Homo sapiens NAF1 – H/ACA ribonucleoprotein complex non-core subunit NAF1 [Q96HR8]

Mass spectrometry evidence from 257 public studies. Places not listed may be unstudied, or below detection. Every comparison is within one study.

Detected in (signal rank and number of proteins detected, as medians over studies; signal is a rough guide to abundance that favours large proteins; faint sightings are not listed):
• HEK293T cells (Homo sapiens with Severe acute respiratory syndrome coronavirus 2) [#1200 of 5200 (1 study)]
• T-REx-293 cells [#1600 of 8900 (1 study)]
• SCaBER cells [#1700 of 5400 (1 study)]
• IMR-90 cells [#2100 of 7500 (1 study)]
• Flp-In 293 cells [#2300 of 7700 (1 study)]
• cultured adipocytes [#2200 of 6000 (1 study)]
• imBMEP-A cells [#1700 of 3500 (1 study)]
• hematopoietic stem cells [#1700 of 3500 (1 study)]
• trophectoderm-like cells [#2800 of 8600 (1 study)]
• MDA-MB-415 cells [#2000 of 4000 (1 study)]
• HCT-15 cells [#2400 of 5900 (2 studies, 1900 to 3000)]
• Ramos cells [#2700 of 6600 (3 studies, 2500 to 4000)]
• RPE1 cells [#1900 of 3000 (1 study)]
• HCC1937 cells [#2200 of 4100 (1 study)]
• iPSC-derived cardiomyocytes [#3200 of 8600 (2 studies, 1100 to 5400)]
• A549 cells (Homo sapiens with Human adenovirus C serotype 5) [#2700 of 5600 (1 study)]
• hESC-derived organoids [#3000 of 7200 (1 study)]
• embryoid bodies [#3600 of 9500 (1 study)]
• HEK293 Flp-In cells [#3500 of 8400 (1 study)]
• HSC-6 cells [#2200 of 3200 (1 study)]
• NCI-H929 cells [#3600 of 8500 (1 study)]
• A549-ACE2 cells (Homo sapiens with Severe acute respiratory syndrome coronavirus 2) [#2800 of 5200 (1 study)]
• DLD-1 cells [#3700 of 8900 (3 studies, 3200 to 5300)]
• THP-1 cells [#3200 of 6600 (2 studies, 3100 to 3300)]
• embryonic stem cells [#3300 of 7200 (5 studies, 2500 to 6200)]
• HEK293T cells [#3200 of 6700 (24 studies, middle half 2200 to 3800)]
• A549-ACE2 cells [#2900 of 5100 (1 study)]
• induced pluripotent stem cells [#3500 of 7800 (13 studies, middle half 2900 to 4000)]
• JJN-3 cells [#3800 of 8400 (1 study)]
• AC16 cells [#3400 of 6500 (2 studies, 3100 to 3600)]
• cancer cell lines [#3600 of 7300 (1 study)]
• stem cell-derived islets [#2900 of 4700 (1 study)]
• HAP1 cells [#3600 of 7100 (7 studies, 2200 to 6600)]
• BT-20 cells [#2700 of 4000 (1 study)]
• PSN1 cells [#4000 of 8900 (1 study)]
• lymphoma cell lines [#4100 of 9100 (1 study)]
• HCT116 cells [#3500 of 6700 (11 studies, middle half 3100 to 4400)]
• OV81.2 cells [#3700 of 7200 (1 study)]
• DKFZ-BT40 cells [#3300 of 5600 (1 study)]
• Panc 10.05 cells [#3200 of 5500 (1 study)]
• Hs 578T cells [#3300 of 5500 (1 study)]
• K562 cells [#3700 of 7000 (12 studies, middle half 2900 to 4300)]
• HUVEC-CS cells [#3400 of 5900 (1 study)]
• RKO cells [#3200 of 5100 (2 studies, 2700 to 3700)]
• SaOS-2 cells [#3300 of 5400 (2 studies, 2300 to 4400)]
• NALM-6 cells [#4100 of 8100 (1 study)]
• MIA PaCa-2 cells [#4200 of 8600 (1 study)]
• K029A cells [#3600 of 6300 (1 study)]
• H9 embryonic stem cells [#3100 of 4600 (1 study)]
• SH-SY5Y cells [#4500 of 9500 (2 studies, 3900 to 5100)]
• PANC-1 cells [#4100 of 7800 (3 studies, 2600 to 5900)]
• HaCaT cells (Homo sapiens with Human alphaherpesvirus 1) [#3500 of 5800 (1 study)]
• MCF-7 cells [#4100 of 7600 (8 studies, middle half 3600 to 5000)]
• iPSC-derived retinal pigment epithelium [#4100 of 7600 (1 study)]
• osteosarcoma cells [#4000 of 7100 (1 study)]
• T-ALL cells [#4100 of 7500 (1 study)]
• HEK293 cells [#4000 of 7100 (24 studies, middle half 2800 to 4600)]
• HEL92.1.7 cells [#3700 of 5800 (1 study)]
• umbilical vein endothelial cells [#3900 of 6500 (1 study)]
• SK-N-BE(2) cells [#4000 of 6800 (2 studies, 3700 to 4200)]
• Jurkat cells [#4200 of 7700 (5 studies, 2500 to 5100)]
• OPM-2 cells [#4400 of 8100 (1 study)]
• U2OS cells [#4200 of 7600 (5 studies, 3000 to 5000)]
• NT2-D1 cells [#3400 of 4800 (1 study)]
• tumor pericytes [#3600 of 5600 (1 study)]
• HepG2 cells [#4400 of 8200 (5 studies, 3300 to 5200)]
• A549 cells [#4300 of 7500 (11 studies, middle half 3900 to 5200)]
• pluripotent stem cells [#3700 of 5600 (1 study)]
• HUVEC [#4300 of 7700 (2 studies, 3900 to 4800)]
• iPSC-derived midbrain progenitor cells [#4000 of 6700 (1 study)]
• OVCAR-3 cells [#4600 of 8700 (2 studies, 4300 to 5000)]
• Flp-In T-REx 293 cells [#4600 of 8300 (1 study)]
• OV231 cells [#4200 of 7200 (1 study)]
• Mast97 cells [#4700 of 8700 (1 study)]
• HL-60 cells [#3800 of 5600 (2 studies, 3600 to 3900)]
• MM.1S cells [#4400 of 7600 (2 studies, 3200 to 5600)]
• prostate cancer cells [#4900 of 9600 (1 study)]
• HEL cells [#3700 of 5500 (1 study)]
• SUM159PT cells [#4200 of 6800 (2 studies, 4000 to 4300)]
• giant cell tumor of bone cells [#4200 of 7000 (1 study)]
• LS1034 cells [#4500 of 7900 (1 study)]
• RS4;11 cells [#3900 of 5800 (1 study)]
• MDA-MB-231 cells [#4100 of 6400 (5 studies, 3100 to 5900)]
• colorectal tumor [#4700 of 8000 (2 studies, 3300 to 6100)]
• bone marrow mesenchymal stem cells [#4400 of 7100 (1 study)]
• A375 cells [#4300 of 6800 (3 studies, 2400 to 5200)]
• 1321N1 cells [#5500 of 11000 (1 study)]
• U-937 cells [#4000 of 5800 (1 study)]
• iPSC-derived endothelial cells [#4400 of 6700 (1 study)]
• MAST109 cells [#5000 of 8700 (1 study)]
• colon cancer cells [#4200 of 6100 (1 study)]
• LM2 cells [#4600 of 7100 (1 study)]
• 293T cells (Homo sapiens with Severe acute respiratory syndrome coronavirus 2) [#4700 of 7600 (1 study)]
• 293T cells [#4700 of 7600 (1 study)]
• VCaP cells [#4300 of 6300 (2 studies, 3800 to 4900)]
• BE(2)-C cells [#4700 of 7400 (1 study)]
• RC-K8 cells [#4900 of 7800 (1 study)]
• H441 cells [#4900 of 7700 (2 studies, 4800 to 5000)]
• LNCaP cells [#4600 of 6700 (3 studies, 3700 to 4700)]
• AML cells [#4500 of 6600 (1 study)]
• LP-1 cells [#5000 of 8100 (1 study)]
• Huh7 cells (Homo sapiens with MERS coronavirus) [#4700 of 6900 (1 study)]
• MDA-MB-468 cells [#5900 of 11000 (1 study)]
• Huh7 cells [#5400 of 9000 (4 studies, 4600 to 6400)]
• SW620 cells [#4900 of 7200 (2 studies, 4300 to 5400)]
• Ewing sarcoma cells [#4900 of 7300 (1 study)]
• MV4-11 cells [#5300 of 8400 (2 studies, 4100 to 6500)]
• SNU-C5 cells (Homo sapiens with Escherichia coli) [#5500 of 9100 (1 study)]
• HaCaT cells [#5100 of 7700 (2 studies, 3500 to 6600)]
• SW1463 cells [#5400 of 8600 (1 study)]
• SW480 cells [#5400 of 8500 (3 studies, 4000 to 5800)]
• SNU-C5 cells [#5200 of 8000 (1 study)]
• PC-3 cells [#5400 of 8300 (2 studies, 4800 to 6000)]
• HT-29 cells [#5700 of 9100 (3 studies, 3800 to 6100)]
• Huh7 cells (Homo sapiens with Severe acute respiratory syndrome coronavirus 2) [#5200 of 7600 (1 study)]
• KCNR cells [#5700 of 8700 (1 study)]
• iPSC-derived macrophages [#6100 of 9100 (1 study)]
• SK-MEL-28 cells [#6600 of 11000 (1 study)]
• Merkel cell carcinoma xenograft tumor (Homo sapiens with Mus musculus) [#6900 of 11000 (1 study)]
• LS180 cells [#6900 of 11000 (1 study)]

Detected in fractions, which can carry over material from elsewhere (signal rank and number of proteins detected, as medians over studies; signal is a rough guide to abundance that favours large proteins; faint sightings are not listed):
• A549 cells, late endosomes (Homo sapiens with Influenza A virus) [#670 of 7200 (1 study)]
• A549 cells, early endosomes (Homo sapiens with Influenza A virus) [#1000 of 7400 (1 study)]
• naive pluripotent stem cells, chromatin [#1600 of 5600 (1 study)]

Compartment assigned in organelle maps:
• nucleus [U2OS cells, NCI-H1568 cells, NCI-H1975 cells, NCI-H2009 cells, NCI-H727 cells]

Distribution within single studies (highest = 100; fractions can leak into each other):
• haematopoietic and lymphoid cancer cell lines 100, bone cancer cell lines 72, endometrium cancer cell lines 70, lung cancer cell lines 68, down to urinary tract cancer cells 48
• SUM149PT cells 100, CAL-51 cells 77, HCC38 cells 74, MCF7 cells 67, down to T47D cells 50
• HEK293T cells 100, Jurkat cells 60, SK-N-AS cells 55, CAL-33 cells 41
• HLF cells 100, HLE cells 70, HuH-1 cells 69, HuH-6 cells 60, down to SNU-182 cells 17
• Panc 10.05 cells 100, HPAC cells 45, MIA PaCa-2 cells 32, PANC-1 cells 29, down to SW1990 cells 15
• HLF cells 100, HLE cells 70, PH5CH-LTm cells 70, HuH-1 cells 70, down to SNU-182 cells 17

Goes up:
• human 22Rv1 prostate cancer cells vs human RWPE-1 benign prostate epithelial cells; 22Rv1 prostate cancer cells vs benign RWPE-1 cells, both in MEM: 1.6x (n=3)
• primary B cells isolated from human peripheral blood and cultured; EBV infection (2 days) vs uninfected: 3.8x (n=3)
• primary B cells isolated from human peripheral blood and cultured; EBV infection (4 days) vs uninfected: 3.2x (n=3)
• primary B cells isolated from human peripheral blood and cultured; EBV infection (7 days) vs uninfected: 2.4x (n=3)
• primary B cells isolated from human peripheral blood and cultured; EBV infection (14 days) vs uninfected: 1.9x (n=3)
• primary B cells isolated from human peripheral blood and cultured; EBV infection (28 days) vs uninfected: 2x (n=3)
• human induced pluripotent stem cells 201B7 vs human dermal fibroblasts HDF1388 in culture; iPSC 201B7 vs parental dermal fibroblasts: 1.7x (n=3)
• human K029A melanoma cells; chronic BRAF-inhibitor resistant vs parental, both DMSO-treated: 1.7x (n=3)
• lysosomes isolated by Lyso-IP from human K562 CRISPRi cells (total lysosomal extract); ATP6V1E1 knockdown vs non-targeting control: 1.8x (n=3)
• human LM3 hepatocellular carcinoma cells; MALAT1 knockdown vs negative control: quantified only in MALAT1 knockdown (n=3)
• early-stage non-small cell lung cancer tumours; large cell carcinoma vs adenocarcinoma: 1.7x (n=22)
• early-stage non-small cell lung cancer tumours; large cell neuroendocrine carcinoma vs adenocarcinoma: 2x (n=10)
• IL-2 expanded human MAIT cells isolated from blood and cultured; stimulation (anti-CD3/CD28, IL-12, IL-18, 18 h) vs IL-2 only: 3x (n=4)
• human induced pluripotent stem cell-derived retinal pigment epithelium monolayers; 12 h after enzymatic dissociation vs undissociated monolayer: 2.6x (n=3)
• human induced pluripotent stem cell-derived retinal pigment epithelium monolayers; 48 h after enzymatic dissociation vs undissociated monolayer: 1.7x (n=3)
• XRNAX interphase extracts from KSHV-infected human TREx-BCBL1-RTA cells; lytic reactivation vs latent, both UV-crosslinked: 3.2x (n=2)

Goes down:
• human A431 epidermoid carcinoma cells; gefitinib (48 h) vs untreated, both with control siRNA: 1.6x (n=3)
• human A431 epidermoid carcinoma cells; gefitinib (48 h) vs untreated, both with BCL6 siRNA: 1.3x (n=3)
• human A549 lung adenocarcinoma cells; bleomycin (60 ug/mL, 72 h) vs DMSO control: 1.5x (n=5)
• human A549 lung carcinoma cells; cisplatin vs dimethylformamide vehicle: 1.9x (n=5)
• human AC16 cardiomyocyte cell line cells; shRPL3 with RPL3L expression vs parental RPL3-expressing cells, both with doxycycline for 8 days: 3.3x (n=3)
• human ASC/TERT1 adipose-derived mesenchymal stem cells carrying an empty vector; osteogenic induction for 14 days vs growth medium (day 0), mock control cells: 2x (n=3)
• human Calu-3 cells; SARS-CoV-2 infection (24 h) vs mock: 1.3x (n=3)
• human CHLA-10 Ewing sarcoma cells with doxycycline-inducible EWSR1-FLI1 shRNA; doxycycline-induced EWSR1-FLI1 knockdown vs untreated: 2.1x (n=3)
• 10-week cortical organoids differentiated from human induced pluripotent stem cells vs human induced pluripotent stem cells (UCLiOO017-A-1 line); cortical organoids (IDMA medium) vs undifferentiated iPSCs: quantified only in iPSC (n=3)
• embryoid bodies differentiated from human H9 embryonic stem cells vs human H9 embryonic stem cells; embryoid body differentiation vs undifferentiated stem cells: 1.4x (n=3)
• embryoid bodies differentiated from human HS980 embryonic stem cells vs human HS980 embryonic stem cells; embryoid body differentiation vs undifferentiated stem cells: 1.9x (n=3)
• human EW-7 Ewing sarcoma cells with doxycycline-inducible EWSR1-FLI1 shRNA; doxycycline-induced EWSR1-FLI1 knockdown vs untreated: 1.8x (n=3)
• laser-microdissected epithelial cells from human fallopian tube lesions and high-grade serous carcinoma; STIL vs FOXJ1-negative epithelium: 1.5x (n=8)
• human GSC456 glioblastoma stem cells; YRDC knockdown vs control knockdown, both in high threonine medium: 1.4x (n=4)
• human HCC827 lung adenocarcinoma cells; gefitinib-resistant HCC827/GR vs parental HCC827: 1.9x (n=3)
• human HEK293 cells; MRPS27 knockout vs wild type: 3.9x (n=4)
• human HEK293T cells; chronic heat stress 39 °C for 1 day vs 37 °C, Hsp90α knockout: 1.9x (n=3)
• human HEK293T cells; chronic heat stress 39 °C for 4 days vs 37 °C, Hsp90α knockout: 1.9x (n=3)
• human HEK293T cells; chronic heat stress 39 °C for 1 day vs 37 °C, Hsp90β knockout: 2x (n=3)
• human HEK293T cells; chronic heat stress 39 °C for 4 days vs 37 °C, Hsp90β knockout: 1.8x (n=3)
• human HEK293T cells; MLN4924 vs DMSO in cysteine-free medium: 1.6x (n=4)
• human HL-60 acute myeloid leukemia cells; venetoclax-azacitidine resistant subline vs parental: 2.3x (n=4)
• human HT29 colorectal cancer cells; PHD2 and GSTP1 double knockout vs control: 1.9x (n=3)
• human Huh7.5 hepatoma cells transduced with lentivirus; Zika virus infection vs mock, in empty-vector control cells: 2.3x (n=4)
• human Huh7.5 hepatoma cells transduced with lentivirus; dengue virus 2 infection vs mock, in empty-vector control cells: 2x (n=5)
• human imBMEP-A immortalized bone marrow erythroid progenitor cells; day 7 vs day 0 of differentiation: 15x (n=8)
• proliferative early-passage human IMR90 lung fibroblasts; Inflachromene (5 days) vs untreated: 1.8x (n=3)
• proliferative early-passage human IMR90 lung fibroblasts; serum starvation (0.01% FBS, 1 day) vs complete medium: 1.8x (n=3)
• human hiPSC-derived Ngn2-induced neurons vs human hiPSCs; Ngn2-induced neurons (18 days) vs hiPSCs: 16x (n=2)
• H9 human embryonic stem cells differentiating into induced neurons by NGN2 induction; day 1 vs day 0 of neuronal differentiation: 2.2x (n=2)
• H9 human embryonic stem cells differentiating into induced neurons by NGN2 induction; day 2 vs day 0 of neuronal differentiation: 3.1x (n=2)
• H9 human embryonic stem cells differentiating into induced neurons by NGN2 induction; day 4 vs day 0 of neuronal differentiation: 3x (n=2)
• H9 human embryonic stem cells differentiating into induced neurons by NGN2 induction; day 6 vs day 0 of neuronal differentiation: 3.7x (n=2); this study has 3 more such comparisons
• human iPSC-derived cells carrying doxycycline-inducible NGN2, cultured feeder-free; day 7 of neuronal induction vs undifferentiated iPSCs: 5.8x (n=3)
• human iPSC-derived cells carrying doxycycline-inducible NGN2, cultured feeder-free; day 14 of neuronal induction vs undifferentiated iPSCs: 4.3x (n=3)
• human iPSC-derived endothelial cells vs human induced pluripotent stem cells; iPSC-derived endothelial cells (day 21) vs undifferentiated iPSCs: 2.6x (n=3)
• human induced pluripotent stem cells differentiated into keratinocytes in culture; day 17 of differentiation vs day 0: 3.7x (n=5)
• human NGN3-inducible iPSC-derived neurons (NGN3m line) differentiated in culture; day 5 vs day 0 of doxycycline-induced NGN3 differentiation: quantified only in Day 0 (n=3)
• human NGN3-inducible iPSC-derived neurons (NGN3m line) differentiated in culture; day 5 vs day 3 of doxycycline-induced NGN3 differentiation: quantified only in Day 3 (n=3)
• human iPSC-derived (KOLF2.1J) neurons differentiated for 21 days; HSV-1 (MOI 1, 5 days) vs mock infection: 2.9x (n=3)
• human Ff-I01 iPSCs differentiated into hepatocyte-like cells in 2D culture; day 4 of differentiation vs day 0 iPSCs: 2.1x (n=2)
• human Ff-I01 iPSCs differentiated into hepatocyte-like cells in 2D culture; day 7 of differentiation vs day 0 iPSCs: 2.2x (n=3)
• human Ff-I01 iPSCs differentiated into hepatocyte-like cells in 2D culture; day 9 of differentiation vs day 0 iPSCs: 2.8x (n=3)
• human Ff-I01 iPSCs differentiated into hepatocyte-like cells in 2D culture; day 11 of differentiation vs day 0 iPSCs: 2.8x (n=3); this study has 3 more such comparisons
• human K029A melanoma cells; pitavastatin (24 h) vs DMSO, in BRAF-inhibitor resistant cells: 1.3x (n=3)
• human K562 cells with SNORD127 gene inactivated; PMA vs untreated, in SNORD127-inactivated cells: 1.8x (n=3)
• human K562 cells with SNORD98 gene inactivated; PMA vs untreated, in SNORD98-inactivated cells: 1.8x (n=4)
• human K562 cells with SNORD91A gene inactivated; PMA vs untreated, in SNORD91A-inactivated cells: 1.9x (n=4)
• human LNCaP cells grown in charcoal-stripped serum medium; 10 nM R1881 vs ethanol vehicle: 2x (n=3)
• human LNCaP cells; compound T (48 h) vs DMSO: 1.8x (n=3)
• human MCF7 breast cancer cells; long-term estrogen-deprived (LTED) cells in their own estrogen-free medium vs parental cells in normal medium: 1.9x (n=3)
• human MCF7 breast cancer cells; long-term estrogen deprivation vs parental regular medium: 1.7x (n=3)
• human MDA-MB-231 triple-negative breast cancer cells; radioresistant vs parental (radiosensitive): 2.4x (n=3)
• human MM.1S multiple myeloma cells; YKL-06-102 (24 h) vs DMSO: 1.3x (n=2)
• human NB1 neuroblastoma cells; ALKAL2 with lorlatinib vs ALKAL2 alone, 24 h: 1.4x (n=2)
• 3D neural stem cell spheroids derived from human SBAD2 iPSCs by neural induction vs human SBAD2 induced pluripotent stem cells; day 21 neural stem cells vs day 0 iPSCs: 2.1x (n=5)
• human PANC-1 pancreatic cancer cells; RMC-7977 (168 h) vs DMSO: 2x (n=3)
• human pancreatic ductal adenocarcinoma cells; JWJ-01-306 (5 days) vs DMSO: 3.3x (n=3)
• human PC3 cells; compound T (48 h) vs DMSO: 1.8x (n=3)
• human ReNcell neural stem cells differentiated into neurons; day 3 vs day 0 of neuronal induction, 2D culture: 2.4x (n=2)
• human ReNcell neural stem cells differentiated into neurons; day 8 vs day 0 of neuronal induction, 2D culture: 2.1x (n=2)
• human ReNcell neural stem cells differentiated into neurons; day 18 vs day 0 of neuronal induction, 2D culture: 2.5x (n=2)
• human SH-SY5Y neuroblastoma cells; differentiated vs undifferentiated, wild type: quantified only in Undiff WT (n=3)
• human SH-SY5Y neuroblastoma cells; retinoic acid in 10% FBS for 6 days vs undifferentiated: 2.8x (n=3)
• human SH-SY5Y neuroblastoma cells; retinoic acid in 3% FBS for 6 days vs undifferentiated: 32x (n=3)
• human SH-SY5Y neuroblastoma cells; retinoic acid then retinoic acid plus TPA in 3% FBS for 6 days vs undifferentiated: 2.3x (n=3)
• human SH-SY5Y neuroblastoma cells; differentiation for 10 days vs undifferentiated, wild type: 2x (n=3)
• human SKOV3-IP1 ovarian cancer cells; 500 nM decitabine vs untreated: 1.9x (n=3)
• human pluripotent stem cells differentiating into cerebral organoids; 8 days vs 0 min of differentiation: 1.4x (n=4)
• human SW1222 colorectal cancer cells; hypoxia vs normoxia, both at pH 6.4: 2.4x (n=3)
• human SW1222 colorectal cancer cells; acidic pH 6.4 vs pH 7.4, both in hypoxia: 2x (n=3)
• human naive pluripotent stem cells differentiated in 2D culture toward trophectoderm; 2% DMSO vs N2B27 medium without DMSO: 2x
• human U1 promonocytic cells latently infected with HIV-1; prostratin vs untreated: 1.6x (n=3)
• human U1 promonocytic cells latently infected with HIV-1; DON vs untreated: 1.4x (n=3)
• human U1 promonocytic cells latently infected with HIV-1; DON plus prostratin vs untreated: 1.7x (n=3)
• human U937 promonocytic cells; prostratin vs untreated: 1.4x (n=3)
• human U937 promonocytic cells; DON vs untreated: 1.3x (n=3)
• human U937 promonocytic cells; DON plus prostratin vs untreated: 1.5x (n=3)
• human WI-38 fibroblast cells; aging vs control: 3.9x

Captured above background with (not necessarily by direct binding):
• StcE E447D mucin pull-downs from human Capan-2 pancreatic cancer cell lysate vs human Capan-2 pancreatic cancer cell lysate; StcE E447D pull-down vs unenriched lysate: 25x (n=3)
• anti-V5 pull-downs from human COV318 ovarian cancer cells; V5-CT45 pull-down vs V5 alone: quantified only in COV318 V5-CT45 (n=3)
• RHBDL4 substrate-trap pull-downs from human cells; RHBDL4 Dap trap vs catalytically dead Ala RHBDL4: quantified only in Dap trap (n=3)
• streptavidin BioID pull-downs from human HEK293 T-REx Flp-In cells; BirA*-METTL16 (N-terminal) pull-down vs NLS-BirA*: 3.6x (n=3)
• Strep-tag pull-downs from human HEK293T cell lysate with recombinant H1.2 bait vs Strep-tag pull-downs from human HEK293T cell lysate with no bait protein; H1.2 pull-down vs beads only: 6.9x (n=3)
• streptavidin pull-downs of biotinylated proteins from human HEK293T cells transiently expressing APEX2 fusion proteins; GPER1-APEX2 proximity labelling vs APEX2-NES control: 2.9x (n=3)
• streptavidin pull-downs of biotinylated proteins from human HEK293T cells transiently expressing APEX2 fusion proteins; GPER1-APEX2 with estradiol vs APEX2-NES control: 3x (n=3)
• streptavidin pull-downs from human HEK293T cells expressing miniTurbo; G4PID pull-down vs miniTurbo alone: 3.5x (n=3)
• anti-V5 pull-downs from human OVCAR5 ovarian cancer cells; V5-CT45 pull-down vs V5 alone: quantified only in OVCAR5 V5-CT45 (n=3)
• streptavidin pull-downs of biotinylated proteins from human RPE1 cells stably expressing mCherry-p62; miniTurbo-mCherry-p62 proximity labelling vs mCherry-p62 without miniTurbo: 2.6x (n=4)

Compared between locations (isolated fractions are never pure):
• Homo sapiens A549 cells; late vs early endosomes, infected without amphotericin B: 1.9x higher (n=3)
• Homo sapiens; Huh-7 Lunet hepatoma cells vs HEK293 cells: quantified only in HEK293 (n=4)
• Homo sapiens; HUVECs vs iPSCs: 1.9x lower (n=3)

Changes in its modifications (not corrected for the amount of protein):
• S315 phosphorylation (Q96HR8): human HMEC-1 microvascular endothelial cells; cardiac progenitor cell EVs (30 min) vs PBS: 1.5x lower (n=3)
• S315 phosphorylation (Q96HR8): human HMEC-1 microvascular endothelial cells; calcium ionophore-derived EVs (30 min) vs PBS: 1.8x lower (n=3)
• S315 phosphorylation (Q96HR8): human OVCAR5 ovarian cancer cells; cisplatin for 24 h vs untreated, V5-CT45 cells: 1.8x lower (n=4)
• S315 phosphorylation (Q96HR8): differentiated human SGBS adipocytes at day 12; 2 µM rosiglitazone vs solvent control: 2x higher (n=4)
• S315 phosphorylation (Q96HR8): differentiated human SGBS adipocytes at day 12 vs human SGBS preadipocytes; differentiated adipocytes (solvent) vs preadipocytes: 3.6x lower (n=4)
• S315 phosphorylation (Q96HR8): human SW837 colorectal cancer cells; MRTX1257 (72 h) vs DMSO: 1.7x lower (n=4)
• S315 phosphorylation (Q96HR8): orthotopic xenograft tumours of human HPAF-II pancreatic cancer cells in NSG mice; ETC-159 (56 h) vs vehicle: 2x lower (n=5)